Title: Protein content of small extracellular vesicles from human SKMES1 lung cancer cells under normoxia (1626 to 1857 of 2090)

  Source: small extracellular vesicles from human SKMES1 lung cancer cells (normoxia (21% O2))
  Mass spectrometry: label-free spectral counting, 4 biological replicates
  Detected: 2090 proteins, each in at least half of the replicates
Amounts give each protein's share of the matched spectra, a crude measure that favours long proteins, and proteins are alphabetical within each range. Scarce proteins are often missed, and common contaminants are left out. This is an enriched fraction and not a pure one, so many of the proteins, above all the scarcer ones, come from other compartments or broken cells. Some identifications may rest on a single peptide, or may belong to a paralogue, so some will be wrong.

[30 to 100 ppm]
  ABCD4 – Lysosomal cobalamin transporter ABCD4; annotated in: endoplasmic reticulum and lysosome
  ADAMTSL4 – ADAMTS-like protein 4; annotated in: secreted and extracellular space
  ADD1 – Alpha-adducin; annotated in: cytoplasm and cytoskeleton
  ADIPOR1 – Adiponectin receptor protein 1; annotated in: cell membrane
  AK3 – GTP:AMP phosphotransferase AK3, mitochondrial; annotated in: mitochondrion
  AKR1D1 – Aldo-keto reductase family 1 member D1; annotated in: cytoplasm
  ALDH18A1 – Delta-1-pyrroline-5-carboxylate synthase; annotated in: mitochondrion
  ALS2 – Alsin
  ANP32A – Acidic leucine-rich nuclear phosphoprotein 32 family member A; annotated in: nucleus and cytoplasm
  AP1S1 – AP-1 complex subunit sigma-1A; annotated in: Golgi and cytoplasmic vesicle membrane
  API5 – Apoptosis inhibitor 5; annotated in: nucleus and cytoplasm
  ARF1 – ADP-ribosylation factor 1; annotated in: Golgi and synapse
  ARHGEF1 – Rho guanine nucleotide exchange factor 1; annotated in: cytoplasm and membrane
  ASL – Argininosuccinate lyase
  ATM – Serine-protein kinase ATM; annotated in: nucleus and cytoplasmic vesicle
  BCCIP – BRCA2 and CDKN1A-interacting protein; annotated in: nucleus and cytoplasm
  BMPR1A – Bone morphogenetic protein receptor type-1A; annotated in: cell membrane and cell surface
  BNIP3 – BCL2/adenovirus E1B 19 kDa protein-interacting protein 3; annotated in: mitochondrion
  CALD1 – Caldesmon; annotated in: cytoplasm and cytoskeleton
  CANT1 – Soluble calcium-activated nucleotidase 1; annotated in: endoplasmic reticulum and Golgi
  CBR3 – Carbonyl reductase [NADPH] 3; annotated in: cytoplasm
  CCDC50 – Coiled-coil domain-containing protein 50; annotated in: cytoplasm
  CD320 – CD320 antigen; annotated in: cell membrane
  CDC16 – Cell division cycle protein 16 homolog; annotated in: cytoplasm and cytoskeleton
  CDC20 – Cell division cycle protein 20 homolog; annotated in: cytoplasm and cytoskeleton
  CDC42BPB – Serine/threonine-protein kinase MRCK beta; annotated in: cytoplasm and cell membrane
  CDC42SE1 – CDC42 small effector protein 1; annotated in: cytoplasm and cytoskeleton
  CHLSN – Protein cholesin; annotated in: secreted
  COASY – Bifunctional coenzyme A synthase; annotated in: cytoplasm and mitochondrion
  COL16A1 – Collagen alpha-1(XVI) chain; annotated in: secreted and extracellular space
  CRABP2 – Cellular retinoic acid-binding protein 2; annotated in: cytoplasm and endoplasmic reticulum
  CRIM1 – Cysteine-rich motor neuron 1 protein; annotated in: secreted and cell membrane
  CRKL – Crk-like protein
  CROCC – Rootletin; annotated in: cytoplasm and cytoskeleton
  CSRP1 – Cysteine and glycine-rich protein 1; annotated in: nucleus
  CTSC – Dipeptidyl peptidase 1; annotated in: lysosome
  CTSH – Pro-cathepsin H; annotated in: lysosome
  CUEDC1 – CUE domain-containing protein 1
  CUL1 – Cullin-1
  CUL2 – Cullin-2; annotated in: nucleus
  CUL4A – Cullin-4A
  CYFIP2 – Cytoplasmic FMR1-interacting protein 2; annotated in: cytoplasm and nucleus
  CYSTM1 – Cysteine-rich and transmembrane domain-containing protein 1; annotated in: membrane
  DARS2 – Aspartate--tRNA ligase, mitochondrial; annotated in: mitochondrion
  DCK – Deoxycytidine kinase; annotated in: nucleus
  DCTPP1 – dCTP pyrophosphatase 1; annotated in: mitochondrion and nucleus
  DDX1 – ATP-dependent RNA helicase DDX1; annotated in: nucleus and cytoplasm
  DDX27 – Probable ATP-dependent RNA helicase DDX27; annotated in: nucleus and nucleolus
  DDX46 – Probable ATP-dependent RNA helicase DDX46; annotated in: nucleus and cajal body
  DHCR7 – 7-dehydrocholesterol reductase; annotated in: endoplasmic reticulum
  DIAPH1 – Protein diaphanous homolog 1; annotated in: cell membrane and cell projection
  DNM1 – Dynamin-1; annotated in: cell membrane and membrane
  DNPH1 – 5-hydroxymethyl-dUMP N-hydrolase; annotated in: cytoplasm and nucleus
  DPP7 – Dipeptidyl peptidase 2; annotated in: lysosome and cytoplasmic vesicle
  DRG2 – Developmentally-regulated GTP-binding protein 2; annotated in: nucleus and cytoplasm
  DUSP23 – Dual specificity protein phosphatase 23; annotated in: cytoplasm and cytosol
  EEA1 – Early endosome antigen 1; annotated in: cytoplasm and early endosome membrane
  EFNB1 – Ephrin-B1; annotated in: cell membrane and membrane raft
  EIF2S2 – Eukaryotic translation initiation factor 2 subunit 2; annotated in: cytoplasm and cytosol
  EIF4A2 – Eukaryotic initiation factor 4A-II
  EIF4G2 – Eukaryotic translation initiation factor 4 gamma 2
  ELP1 – Elongator complex protein 1; annotated in: cytoplasm and nucleus
  EREG – Proepiregulin; annotated in: secreted and extracellular space
  ERH – Enhancer of rudimentary homolog; annotated in: nucleus
  ESYT1 – Extended synaptotagmin-1; annotated in: endoplasmic reticulum and cell membrane
  EXOC5 – Exocyst complex component 5; annotated in: cytoplasm and midbody
  FARP1 – FERM, ARHGEF and pleckstrin domain-containing protein 1; annotated in: cell membrane and synapse
  FN3K – Fructosamine-3-kinase
  FRAS1 – Extracellular matrix organizing protein FRAS1; annotated in: cell membrane
  G3BP2 – Ras GTPase-activating protein-binding protein 2; annotated in: cytoplasm and stress granule
  GABARAP – Gamma-aminobutyric acid receptor-associated protein; annotated in: cytoplasmic vesicle and autophagosome membrane
  GALK1 – Galactokinase
  GBE1 – 1,4-alpha-glucan-branching enzyme
  GLMP – Glycosylated lysosomal membrane protein; annotated in: lysosome
  GNS – N-acetylglucosamine-6-sulfatase; annotated in: lysosome
  GPKOW – G-patch domain and KOW motifs-containing protein; annotated in: nucleus
  GPR107 – Protein GPR107; annotated in: cell membrane and Golgi
  GRWD1 – Glutamate-rich WD repeat-containing protein 1; annotated in: nucleus and nucleolus
  HADHA – Trifunctional enzyme subunit alpha, mitochondrial; annotated in: mitochondrion
  HDLBP – Vigilin; annotated in: cytoplasm and nucleus
  HERC4 – Probable E3 ubiquitin-protein ligase HERC4; annotated in: cytoplasm and cytosol
  HLA-G – HLA class I histocompatibility antigen, alpha chain G; annotated in: cell membrane and endoplasmic reticulum
  HMCN1 – Hemicentin-1; annotated in: secreted and extracellular space
  HSP90AB2P – Putative heat shock protein HSP 90-beta 2; annotated in: cytoplasm
  HSP90AB4P – Putative heat shock protein HSP 90-beta 4; annotated in: cytoplasm
  HSPA2 – Heat shock-related 70 kDa protein 2; annotated in: cytoplasm and cytoskeleton
  IDH3B – Isocitrate dehydrogenase [NAD] subunit beta, mitochondrial; annotated in: mitochondrion
  IFITM2 – Interferon-induced transmembrane protein 2; annotated in: cell membrane and lysosome
  INF2 – Inverted formin-2; annotated in: cytoplasm and perinuclear region
  ITGA4 – Integrin alpha-4; annotated in: membrane
  ITGB6 – Integrin beta-6; annotated in: cell membrane and cell junction
  JAM2 – Junctional adhesion molecule B; annotated in: cell membrane and cell junction
  JAM3 – Junctional adhesion molecule C; annotated in: cell membrane and cell junction
  JTB – Protein JTB; annotated in: membrane and mitochondrion
  KIAA0319L – Dyslexia-associated protein KIAA0319-like protein; annotated in: cytoplasmic granule membrane and Golgi
  KIF4B – Chromosome-associated kinesin KIF4B; annotated in: nucleus and cytoplasm
  LAMTOR2 – Ragulator complex protein LAMTOR2; annotated in: late endosome membrane and lysosome
  LAMTOR3 – Ragulator complex protein LAMTOR3; annotated in: late endosome membrane
  LEPROT – Leptin receptor gene-related protein; annotated in: Golgi and endosome membrane
  LHFPL2 – LHFPL tetraspan subfamily member 2 protein; annotated in: membrane
  LIMK1 – LIM domain kinase 1; annotated in: cytoplasm and nucleus
  LPCAT1 – Lysophosphatidylcholine acyltransferase 1; annotated in: endoplasmic reticulum and Golgi
  LSR – Lipolysis-stimulated lipoprotein receptor; annotated in: cell membrane and cell junction
  LTBR – Tumor necrosis factor receptor superfamily member 3; annotated in: membrane
  LYPLA2 – Acyl-protein thioesterase 2; annotated in: cytoplasm
  MAPK3 – Mitogen-activated protein kinase 3; annotated in: cytoplasm and nucleus
  MARK2 – Serine/threonine-protein kinase MARK2; annotated in: cell membrane and cytoplasm
  MAT2A – S-adenosylmethionine synthase isoform type-2
  MDFIC – MyoD family inhibitor domain-containing protein; annotated in: nucleus and nucleolus
  MFSD1 – Lysosomal dipeptide transporter MFSD1; annotated in: lysosome
  MGST1 – Microsomal glutathione S-transferase 1; annotated in: endoplasmic reticulum and mitochondrion
  MICA – MHC class I polypeptide-related sequence A; annotated in: cell membrane and cytoplasm
  MLF2 – Myeloid leukemia factor 2; annotated in: cytoplasm and nucleus
  MPDZ – Multiple PDZ domain protein; annotated in: cell membrane and apical cell membrane
  MPRIP – Myosin phosphatase Rho-interacting protein; annotated in: cytoplasm and cytoskeleton
  MPST – 3-mercaptopyruvate sulfurtransferase; annotated in: cytoplasm and mitochondrion
  MSH2 – DNA mismatch repair protein Msh2; annotated in: nucleus and chromosome
  MTPN – Myotrophin; annotated in: cytoplasm and nucleus
  NAT10 – RNA cytidine acetyltransferase; annotated in: nucleus and nucleolus
  NEDD8 – Ubiquitin-like protein NEDD8; annotated in: nucleus
  NEGR1 – Neuronal growth regulator 1; annotated in: cell membrane
  NFXL1 – NF-X1-type zinc finger protein NFXL1; annotated in: membrane
  NIPSNAP1 – Protein NipSnap homolog 1; annotated in: mitochondrion
  NPC1L1 – NPC1-like intracellular cholesterol transporter 1; annotated in: apical cell membrane and cell membrane
  NRBP1 – Nuclear receptor-binding protein; annotated in: cytoplasm and cell cortex
  NRDC – Nardilysin; annotated in: mitochondrion and cell projection
  NUDCD2 – NudC domain-containing protein 2; annotated in: chromosome and centromere
  NUDT1 – Oxidized purine nucleoside triphosphate hydrolase; annotated in: cytoplasm and cytosol
  OGFR – Opioid growth factor receptor; annotated in: cytoplasm and nucleus
  OSBPL9 – Oxysterol-binding protein-related protein 9; annotated in: late endosome membrane and Golgi
  PAFAH1B1 – Platelet-activating factor acetylhydrolase IB subunit beta; annotated in: cytoplasm and cytoskeleton
  PAFAH1B2 – Platelet-activating factor acetylhydrolase IB subunit alpha2; annotated in: cytoplasm
  PCDH7 – Protocadherin-7; annotated in: cell membrane
  PCDHB2 – Protocadherin beta-2; annotated in: cell membrane
  PCK2 – Phosphoenolpyruvate carboxykinase [GTP], mitochondrial; annotated in: mitochondrion
  PCOLCE2 – Procollagen C-endopeptidase enhancer 2; annotated in: secreted
  PDIA6 – Protein disulfide-isomerase A6; annotated in: endoplasmic reticulum and cell membrane
  PGM1 – Phosphoglucomutase-1; annotated in: cytoplasm
  PGRMC2 – Membrane-associated progesterone receptor component 2; annotated in: membrane and nucleus
  PHF6 – PHD finger protein 6; annotated in: nucleus and nucleolus
  PHLDA2 – Pleckstrin homology-like domain family A member 2; annotated in: cytoplasm and membrane
  PHPT1 – 14 kDa phosphohistidine phosphatase; annotated in: cytoplasm
  PLCE1 – 1-phosphatidylinositol 4,5-bisphosphate phosphodiesterase epsilon-1; annotated in: cytoplasm and cytosol
  PLRG1 – Pleiotropic regulator 1; annotated in: nucleus
  POR – NADPH--cytochrome P450 reductase; annotated in: endoplasmic reticulum
  PPFIA1 – Liprin-alpha-1; annotated in: cytoplasm and cell cortex
  PRRC1 – Protein PRRC1; annotated in: Golgi and cytoplasm
  PSEN1 – Presenilin-1; annotated in: endoplasmic reticulum and Golgi
  PSMG1 – Proteasome assembly chaperone 1; annotated in: cytoplasm and endoplasmic reticulum
  PTPN23 – Tyrosine-protein phosphatase non-receptor type 23; annotated in: nucleus and cytoplasm
  PYCR3 – Pyrroline-5-carboxylate reductase 3; annotated in: cytoplasm
  RAB9A – Ras-related protein Rab-9A; annotated in: cell membrane and endoplasmic reticulum
  RANBP9 – Ran-binding protein 9; annotated in: cytoplasm and nucleus
  REPIN1 – DNA-binding protein REPIN1; annotated in: nucleus and cytoplasm
  RHBDD2 – Rhomboid domain-containing protein 2; annotated in: Golgi
  RIPOR1 – Rho family-interacting cell polarization regulator 1; annotated in: cytoplasm and Golgi
  RNGTT – mRNA-capping enzyme; annotated in: nucleus
  ROCK1 – Rho-associated protein kinase 1; annotated in: cytoplasm and cytoskeleton
  RPL38 – Large ribosomal subunit protein eL38; annotated in: cytoplasm
  RPN1 – Dolichyl-diphosphooligosaccharide--protein glycosyltransferase subunit 1; annotated in: endoplasmic reticulum and melanosome
  RPS19 – Small ribosomal subunit protein eS19; annotated in: cytoplasm and nucleus
  RPS28 – Small ribosomal subunit protein eS28; annotated in: cytoplasm and cytosol
  RRAGB – Ras-related GTP-binding protein B; annotated in: cytoplasm and lysosome
  RTRAF – RNA transcription, translation and transport factor protein; annotated in: nucleus and cytoplasm
  SCPEP1 – Retinoid-inducible serine carboxypeptidase; annotated in: secreted
  SDHA – Succinate dehydrogenase [ubiquinone] flavoprotein subunit, mitochondrial; annotated in: mitochondrion
  SEC61B – Protein transport protein Sec61 subunit beta; annotated in: endoplasmic reticulum
  SERPINH1 – Serpin H1; annotated in: endoplasmic reticulum
  SF1 – Splicing factor 1; annotated in: nucleus
  SLC11A2 – Natural resistance-associated macrophage protein 2; annotated in: early endosome membrane and apical cell membrane
  SLC15A4 – Solute carrier family 15 member 4; annotated in: lysosome and endosome membrane
  SLC19A2 – Thiamine transporter 1; annotated in: cell membrane
  SLC35A1 – CMP-sialic acid transporter; annotated in: Golgi
  SLC35F2 – Solute carrier family 35 member F2; annotated in: membrane
  SLC35F6 – Solute carrier family 35 member F6; annotated in: mitochondrion and lysosome
  SLC38A9 – Neutral amino acid transporter 9; annotated in: lysosome and late endosome membrane
  SLC39A8 – Metal cation symporter ZIP8; annotated in: cell membrane and lysosome
  SLC9A6 – Sodium/hydrogen exchanger 6; annotated in: endosome membrane and recycling endosome membrane
  SLIRP – SRA stem-loop-interacting RNA-binding protein, mitochondrial; annotated in: mitochondrion and nucleus
  SMCHD1 – Structural maintenance of chromosomes flexible hinge domain-containing protein 1; annotated in: chromosome
  SNRNP40 – U5 small nuclear ribonucleoprotein 40 kDa protein; annotated in: nucleus
  SNX12 – Sorting nexin-12; annotated in: membrane
  SNX8 – Sorting nexin-8; annotated in: early endosome membrane
  SORD – Sorbitol dehydrogenase; annotated in: mitochondrion and cell projection
  SPAG1 – Sperm-associated antigen 1; annotated in: cytoplasm and dynein axonemal particle
  SPANXB1 – Sperm protein associated with the nucleus on the X chromosome B1; annotated in: cytoplasm and nucleus
  SPART – Spartin; annotated in: cytoplasm and midbody
  SPINT2 – Kunitz-type protease inhibitor 2; annotated in: cell membrane and cytoplasm
  STARD3 – StAR-related lipid transfer protein 3; annotated in: late endosome membrane
  STK24 – Serine/threonine-protein kinase 24; annotated in: cytoplasm and nucleus
  STX16 – Syntaxin-16; annotated in: Golgi and cytoplasm
  STXBP5 – Syntaxin-binding protein 5; annotated in: cytoplasm and cell membrane
  SUMO4 – Small ubiquitin-related modifier 4
  TAOK1 – Serine/threonine-protein kinase TAO1; annotated in: cytoplasm
  TAX1BP3 – Tax1-binding protein 3; annotated in: cytoplasm and nucleus
  TBC1D2B – TBC1 domain family member 2B; annotated in: early endosome
  TGFBR1 – TGF-beta receptor type-1; annotated in: cell membrane and cell junction
  TM7SF3 – Transmembrane 7 superfamily member 3; annotated in: cell membrane
  TMEM127 – Transmembrane protein 127; annotated in: cell membrane and cytoplasm
  TMEM192 – Transmembrane protein 192; annotated in: lysosome and late endosome
  TMEM237 – Transmembrane protein 237; annotated in: membrane and cell projection
  TMEM33 – Transmembrane protein 33; annotated in: endoplasmic reticulum and melanosome
  TMEM50A – Transmembrane protein 50A; annotated in: membrane
  TMEM63B – Mechanosensitive cation channel TMEM63B; annotated in: cell membrane and endoplasmic reticulum
  TMEM87A – Transmembrane protein 87A; annotated in: cell membrane and Golgi
  TMSB10 – Thymosin beta-10; annotated in: cytoplasm and cytoskeleton
  TNFRSF8 – Tumor necrosis factor receptor superfamily member 8; annotated in: cell membrane and cytoplasm
  TOP2B – DNA topoisomerase 2-beta; annotated in: nucleus and nucleolus
  TOR1AIP1 – Torsin-1A-interacting protein 1; annotated in: nucleus
  TRAFD1 – TRAF-type zinc finger domain-containing protein 1
  TRAP1 – Heat shock protein 75 kDa, mitochondrial; annotated in: mitochondrion
  TRIM16 – Tripartite motif-containing protein 16; annotated in: cytoplasm
  TRIM23 – E3 ubiquitin-protein ligase TRIM23; annotated in: cytoplasm and endomembrane system
  TRIP12 – E3 ubiquitin-protein ligase TRIP12; annotated in: nucleus and nucleoplasm
  TRIP6 – Thyroid receptor-interacting protein 6; annotated in: cytoplasm and cytoskeleton
  TRMT6 – tRNA (adenine(58)-N(1))-methyltransferase non-catalytic subunit TRM6; annotated in: nucleus
  TSPAN17 – Tetraspanin-17; annotated in: cell membrane
  TTI2 – TELO2-interacting protein 2
  TXNDC17 – Thioredoxin domain-containing protein 17; annotated in: cytoplasm
  UBL3 – Ubiquitin-like protein 3; annotated in: cell membrane
  UNC45A – Protein unc-45 homolog A; annotated in: cytoplasm and perinuclear region
  USP6NL – USP6 N-terminal-like protein; annotated in: Golgi and cytoplasmic vesicle
  UTP18 – U3 small nucleolar RNA-associated protein 18 homolog; annotated in: nucleus and nucleolus
  VAMP4 – Vesicle-associated membrane protein 4; annotated in: Golgi
  VPS26A – Vacuolar protein sorting-associated protein 26A; annotated in: cytoplasm and endosome membrane
  WDR48 – WD repeat-containing protein 48; annotated in: nucleus and cytoplasm
  WTAP – Pre-mRNA-splicing regulator WTAP; annotated in: nucleus and nucleoplasm
  XXYLT1 – Xyloside xylosyltransferase 1
  YBX3 – Y-box-binding protein 3; annotated in: cytoplasm and nucleus
  YIPF3 – Protein YIPF3; annotated in: cell membrane and cytoplasm
  YIPF6 – Protein YIPF6; annotated in: Golgi
  ZC3H4 – Zinc finger CCCH domain-containing protein 4; annotated in: chromosome